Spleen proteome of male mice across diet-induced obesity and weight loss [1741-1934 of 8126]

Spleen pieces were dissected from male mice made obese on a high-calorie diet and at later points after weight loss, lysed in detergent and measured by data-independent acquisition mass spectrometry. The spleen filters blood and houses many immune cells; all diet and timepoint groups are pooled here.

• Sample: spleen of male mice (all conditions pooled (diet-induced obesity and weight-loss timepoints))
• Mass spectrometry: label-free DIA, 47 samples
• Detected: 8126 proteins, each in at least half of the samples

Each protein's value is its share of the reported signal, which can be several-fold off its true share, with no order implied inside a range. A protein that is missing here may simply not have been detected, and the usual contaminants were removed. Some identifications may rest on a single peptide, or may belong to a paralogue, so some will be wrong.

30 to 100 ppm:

| gene | accession | description |
| --- | --- | --- |
| Acaa1a | Q921H8 | 3-ketoacyl-CoA thiolase A, peroxisomal |
| Ago2 | Q8CJG0 | Protein argonaute-2 |
| Aldh18a1 | Q9Z110 | Delta-1-pyrroline-5-carboxylate synthase |
| Aldh3b1 | Q80VQ0 | Aldehyde dehydrogenase family 3 member B1 |
| Aldh4a1 | Q8CHT0 | Delta-1-pyrroline-5-carboxylate dehydrogenase, mitochondrial |
| Alg5 | Q9DB25 | Dolichyl-phosphate beta-glucosyltransferase |
| Ank3 | G5E8K5 | Ankyrin-3 |
| Ankfy1 | Q810B6 | Rabankyrin-5 |
| Anpep | P97449 | Aminopeptidase N |
| Aoc3 | O70423 | Amine oxidase [copper-containing] 3 |
| Apoo | Q9DCZ4 | MICOS complex subunit Mic26 |
| Arhgef7 | Q9ES28 | Rho guanine nucleotide exchange factor 7 |
| Arrb2 | Q91YI4 | Beta-arrestin-2 |
| Asns | Q61024 | Asparagine synthetase [glutamine-hydrolyzing] |
| Atad3a | Q925I1 | ATPase family AAA domain-containing protein 3A |
| Atf1 | P81269 | Cyclic AMP-dependent transcription factor ATF-1 |
| Atp5pf | P97450 | ATP synthase peripheral stalk subunit F6, mitochondrial |
| Atp6v1c1 | Q9Z1G3 | V-type proton ATPase subunit C 1 |
| Atp6v1e1 | P50518 | V-type proton ATPase subunit E 1 |
| Bag6 | Q9Z1R2 | Large proline-rich protein BAG6 |
| Bank1 | Q80VH0 | B-cell scaffold protein with ankyrin repeats |
| Baz1b | Q9Z277 | Tyrosine-protein kinase BAZ1B |
| Blk | P16277 | Tyrosine-protein kinase Blk |
| Bola2 | Q8BGS2 | BolA-like protein 2 |
| Brk1 | Q91VR8 | Protein BRICK1 |
| Btf3 | Q64152 | Transcription factor BTF3 |
| Btf3l4 | Q9CQH7 | Transcription factor BTF3 homolog 4 |
| Capn2 | O08529 | Calpain-2 catalytic subunit |
| Ces2e | Q8BK48 | Pyrethroid hydrolase Ces2e |
| Chmp1b1 | Q99LU0 | Charged multivesicular body protein 1B1 |
| Chordc1 | Q9D1P4 | Cysteine and histidine-rich domain-containing protein 1 |
| Clns1a | Q61189 | Methylosome subunit pICln |
| Clps | Q9CQC2 | Colipase |
| Cnot1 | Q6ZQ08 | CCR4-NOT transcription complex subunit 1 |
| Colgalt1 | Q8K297 | Procollagen galactosyltransferase 1 |
| Cops5 | O35864 | COP9 signalosome complex subunit 5 |
| Csf1r | P09581 | Macrophage colony-stimulating factor 1 receptor |
| Csnk2b | P67871 | Casein kinase II subunit beta |
| Ctps2 | P70303 | CTP synthase 2 |
| Cul3 | Q9JLV5 | Cullin-3 |
| Ddx19a | Q61655 | ATP-dependent RNA helicase DDX19A |
| Dhrs7 | Q9CXR1 | Dehydrogenase/reductase SDR family member 7 |
| Dnajc7 | Q9QYI3 | DnaJ homolog subfamily C member 7 |
| Dnase2 | P56542 | Deoxyribonuclease-2-alpha |
| Ebp | P70245 | 3-beta-hydroxysteroid-Delta(8),Delta(7)-isomerase |
| Echdc1 | Q9D9V3 | Ethylmalonyl-CoA decarboxylase |
| Eif3m | Q99JX4 | Eukaryotic translation initiation factor 3 subunit M |
| Eif4g2 | Q62448 | Eukaryotic translation initiation factor 4 gamma 2 |
| Elane | Q3UP87 | Neutrophil elastase |
| Emd | O08579 | Emerin |
| Eng | Q63961 | Endoglin |
| Entpd1 | P55772 | Ectonucleoside triphosphate diphosphohydrolase 1 |
| Eps15l1 | Q60902 | Epidermal growth factor receptor substrate 15-like 1 |
| Ermp1 | Q3UVK0 | Endoplasmic reticulum metallopeptidase 1 |
| Exosc8 | Q9D753 | Exosome complex component RRP43 |
| FAM120A | Q6A0A9 | Constitutive coactivator of PPAR-gamma-like protein 1 |
| Fam162a | Q9D6U8 | Protein FAM162A |
| Fam98b | Q80VD1 | Protein FAM98B |
| Fscn1 | Q61553 | Fascin |
| Gapvd1 | Q6PAR5 | GTPase-activating protein and VPS9 domain-containing protein 1 |
| Gclc | P97494 | Glutamate--cysteine ligase catalytic subunit |
| Git2 | Q9JLQ2 | ARF GTPase-activating protein GIT2 |
| Glyr1 | Q922P9 | Cytokine-like nuclear factor N-PAC |
| Gmpr2 | Q99L27 | GMP reductase 2 |
| Gna13 | P27601 | Guanine nucleotide-binding protein subunit alpha-13 |
| Gng2 | P63213 | Guanine nucleotide-binding protein G(I)/G(S)/G(O) subunit gamma-2 |
| Gng5 | Q80SZ7 | Guanine nucleotide-binding protein G(I)/G(S)/G(O) subunit gamma-5 |
| H2bc1 | P70696 | Histone H2B type 1-A |
| Haao | Q78JT3 | 3-hydroxyanthranilate 3,4-dioxygenase |
| Hacd3 | Q8K2C9 | Very-long-chain (3R)-3-hydroxyacyl-CoA dehydratase 3 |
| Herc4 | Q6PAV2 | Probable E3 ubiquitin-protein ligase HERC4 |
| Hmbs | P22907 | Porphobilinogen deaminase |
| Hp | Q61646 | Haptoglobin |
| Hsd17b8 | P50171 | (3R)-3-hydroxyacyl-CoA dehydrogenase |
| Ier3ip1 | Q9CR20 | Immediate early response 3-interacting protein 1 |
| Ighg1 | P01868 | Ig gamma-1 chain C region secreted form |
| Irf3 | P70671 | Interferon regulatory factor 3 |
| Jak1 | P52332 | Tyrosine-protein kinase JAK1 |
| Kpna3 | O35344 | Importin subunit alpha-4 |
| Krtcap2 | Q5RL79 | Dolichyl-diphosphooligosaccharide--protein glycosyltransferase subunit KCP2 |
| Lin7c | O88952 | Protein lin-7 homolog C |
| Lmcd1 | Q8VEE1 | LIM and cysteine-rich domains protein 1 |
| Lonp1 | Q8CGK3 | Lon protease homolog, mitochondrial |
| Lpxn | Q99N69 | Leupaxin |
| Lypla2 | Q9WTL7 | Acyl-protein thioesterase 2 |
| Maoa | Q64133 | Amine oxidase [flavin-containing] A |
| Map2k2 | Q63932 | Dual specificity mitogen-activated protein kinase kinase 2 |
| Me1 | P06801 | NADP-dependent malic enzyme |
| Mesd | Q9ERE7 | LRP chaperone MESD |
| Mgst1 | Q91VS7 | Microsomal glutathione S-transferase 1 |
| Myo18a | Q9JMH9 | Unconventional myosin-XVIIIa |
| Myo1f | P70248 | Unconventional myosin-If |
| Nck1 | Q99M51 | SH2/SH3 adapter protein Nck1 |
| Ndufb6 | Q3UIU2 | NADH dehydrogenase [ubiquinone] 1 beta subcomplex subunit 6 |
| Nedd4 | P46935 | E3 ubiquitin-protein ligase NEDD4 |
| Nomo1 | Q6GQT9 | BOS complex subunit NOMO1 |
| Nop2 | Q922K7 | 28S rRNA (cytosine-C(5))-methyltransferase |
| Npc2 | Q9Z0J0 | NPC intracellular cholesterol transporter 2 |
| Npl | Q9DCJ9 | N-acetylneuraminate lyase |
| Nqo2 | Q9JI75 | Ribosyldihydronicotinamide dehydrogenase [quinone] |
| Nudt16 | Q6P3D0 | U8 snoRNA-decapping enzyme |
| Nup98 | Q6PFD9 | Nuclear pore complex protein Nup98-Nup96 |
| Osgep | Q8BWU5 | tRNA N6-adenosine threonylcarbamoyltransferase |
| P01680 | P01680 | Ig kappa chain V-IV region S107B |
| P01881 | P01881 | Ig delta chain C region secreted form |
| P03987 | P03987 | Ig gamma-3 chain C region |
| Parva | Q9EPC1 | Alpha-parvin |
| Parvb | Q9ES46 | Beta-parvin |
| Pef1 | Q8BFY6 | Peflin |
| Pepd | Q11136 | Xaa-Pro dipeptidase |
| Pfdn6 | Q03958 | Prefoldin subunit 6 |
| Phpt1 | Q9DAK9 | 14 kDa phosphohistidine phosphatase |
| Pik3r1 | P26450 | Phosphatidylinositol 3-kinase regulatory subunit alpha |
| Plgrkt | Q9D3P8 | Plasminogen receptor (KT) |
| Plin3 | Q9DBG5 | Perilipin-3 |
| Polr2b | Q8CFI7 | DNA-directed RNA polymerase II subunit RPB2 |
| Pon2 | Q62086 | Serum paraoxonase/arylesterase 2 |
| Ppm1a | P49443 | Protein phosphatase 1A |
| Prkaa1 | Q5EG47 | 5'-AMP-activated protein kinase catalytic subunit alpha-1 |
| Prpf6 | Q91YR7 | Pre-mRNA-processing factor 6 |
| Prpsap1 | Q9D0M1 | Phosphoribosyl pyrophosphate synthase-associated protein 1 |
| Prxl2b | Q9DB60 | Prostamide/prostaglandin F synthase |
| Psmd8 | Q9CX56 | 26S proteasome non-ATPase regulatory subunit 8 |
| Ptgr2 | Q8VDQ1 | Prostaglandin reductase 2 |
| Ptk2b | Q9QVP9 | Protein-tyrosine kinase 2-beta |
| Q91V76 | Q91V76 | Ester hydrolase C11orf54 homolog |
| Q9D937 | Q9D937 | Uncharacterized protein C11orf98 homolog |
| Rab27b | Q99P58 | Ras-related protein Rab-27B |
| Rad21 | Q61550 | Double-strand-break repair protein rad21 homolog |
| Rala | P63321 | Ras-related protein Ral-A |
| Ranbp2 | Q9ERU9 | E3 SUMO-protein ligase RanBP2 |
| Rasa3 | Q60790 | Ras GTPase-activating protein 3 |
| Rbis | Q0VG62 | Ribosomal biogenesis factor |
| Rela | Q04207 | Transcription factor p65 |
| Rfc2 | Q9WUK4 | Replication factor C subunit 2 |
| Rnaset2a/Rnaset2b | C0HKG5 | Ribonuclease T2-A |
| Rnf213 | E9Q555 | E3 ubiquitin-protein ligase RNF213 |
| Rnps1 | Q99M28 | RNA-binding protein with serine-rich domain 1 |
| Rock1 | P70335 | Rho-associated protein kinase 1 |
| Rock2 | P70336 | Rho-associated protein kinase 2 |
| Rp2 | Q9EPK2 | Protein XRP2 |
| Rpa2 | Q62193 | Replication protein A 32 kDa subunit |
| Rras2 | P62071 | Ras-related protein R-Ras2 |
| Rtn3 | Q9ES97 | Reticulon-3 |
| Sae1 | Q9R1T2 | SUMO-activating enzyme subunit 1 |
| Sap18 | O55128 | Histone deacetylase complex subunit SAP18 |
| Scarb2 | O35114 | Lysosome membrane protein 2 |
| Scly | Q9JLI6 | Selenocysteine lyase |
| Scpep1 | Q920A5 | Retinoid-inducible serine carboxypeptidase |
| Sec13 | Q9D1M0 | Protein SEC13 homolog |
| Sec23a | Q01405 | Protein transport protein Sec23A |
| Sec23ip | Q6NZC7 | SEC23-interacting protein |
| Serpina1e | Q00898 | Alpha-1-antitrypsin 1-5 |
| Serpina3k | P07759 | Serine protease inhibitor A3K |
| Sf3b6 | P59708 | Splicing factor 3B subunit 6 |
| Sgpl1 | Q8R0X7 | Sphingosine-1-phosphate lyase 1 |
| Slc44a2 | Q8BY89 | Choline transporter-like protein 2 |
| Smap2 | Q7TN29 | Stromal membrane-associated protein 2 |
| Snx17 | Q8BVL3 | Sorting nexin-17 |
| Sod2 | P09671 | Superoxide dismutase [Mn], mitochondrial |
| Son | Q9QX47 | Protein SON |
| Sord | Q64442 | Sorbitol dehydrogenase |
| Sqor | Q9R112 | Sulfide:quinone oxidoreductase, mitochondrial |
| Srp68 | Q8BMA6 | Signal recognition particle subunit SRP68 |
| Ssbp1 | Q9CYR0 | Single-stranded DNA-binding protein, mitochondrial |
| Stag2 | O35638 | Cohesin subunit SA-2 |
| Stard5 | Q9EPQ7 | StAR-related lipid transfer protein 5 |
| Strap | Q9Z1Z2 | Serine-threonine kinase receptor-associated protein |
| Strn | O55106 | Striatin |
| Tcerg1 | Q8CGF7 | Transcription elongation regulator 1 |
| Themis2 | Q91YX0 | Protein THEMIS2 |
| Timm50 | Q9D880 | Mitochondrial import inner membrane translocase subunit TIM50 |
| Tmprss13 | Q5U405 | Transmembrane protease serine 13 |
| Tns3 | Q5SSZ5 | Tensin-3 |
| Tomm22 | Q9CPQ3 | Mitochondrial import receptor subunit TOM22 homolog |
| Trnt1 | Q8K1J6 | CCA tRNA nucleotidyltransferase 1, mitochondrial |
| Tubal3 | Q3UX10 | Tubulin alpha chain-like 3 |
| U2surp | Q6NV83 | U2 snRNP-associated SURP motif-containing protein |
| Uba6 | Q8C7R4 | Ubiquitin-like modifier-activating enzyme 6 |
| Ubqln2 | Q9QZM0 | Ubiquilin-2 |
| Uqcr11 | Q9CPX8 | Cytochrome b-c1 complex subunit 10 |
| Urod | P70697 | Uroporphyrinogen decarboxylase |
| Usp9x | P70398 | Ubiquitin carboxyl-terminal hydrolase 9X |
| Vps26b | Q8C0E2 | Vacuolar protein sorting-associated protein 26B |
| Vtn | P29788 | Vitronectin |
| Vwf | Q8CIZ8 | von Willebrand factor |
| Wbp2 | P97765 | WW domain-binding protein 2 |
| Wdr5 | P61965 | WD repeat-containing protein 5 |
| Wipf1 | Q8K1I7 | WAS/WASL-interacting protein family member 1 |
| Xpo7 | Q9EPK7 | Exportin-7 |
| Xrcc5 | P27641 | X-ray repair cross-complementing protein 5 |
| Yeats4 | Q9CR11 | YEATS domain-containing protein 4 |
| Ykt6 | Q9CQW1 | Synaptobrevin homolog YKT6 |
| Znf22 | Q9ERU3 | Zinc finger protein 22 |